**OS9 endoplasmic reticulum lectin (OS9), Sus scrofa [A0A287A8P0]**

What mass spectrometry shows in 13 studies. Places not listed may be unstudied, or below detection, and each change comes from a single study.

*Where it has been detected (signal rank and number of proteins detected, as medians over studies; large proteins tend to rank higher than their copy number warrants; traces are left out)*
* anterior pituitary cells — rank 540 of 6400 (1 study)
* oocytes — rank 590 of 1700 (1 study)
* cecum — rank 1300 of 3500 (1 study)
* distal colon — rank 1400 of 3200 (1 study)
* sperm — rank 1100 of 1800 (1 study)
* endometrium — rank 1900 of 5100 (1 study)
* proximal colon — rank 1600 of 3500 (1 study)
* pituitary gland — rank 2300 of 6400 (1 study)
* pancreas — rank 2400 of 6500 (2 studies, 1900 to 2900)
* pancreatic ductal organoids — rank 2700 of 8300 (1 study)
* stomach fundus — rank 1500 of 2400 (1 study)
* liver — rank 2300 of 5600 (1 study)
* granulosa cells — rank 1900 of 3100 (1 study)
* duodenum — rank 2100 of 3500 (1 study)
* jejunum — rank 2100 of 3500 (1 study)
* ileum — rank 2100 of 3300 (1 study)
* lung — rank 2700 of 4600 (1 study)
* lung — rank 3800 of 6100 (1 study)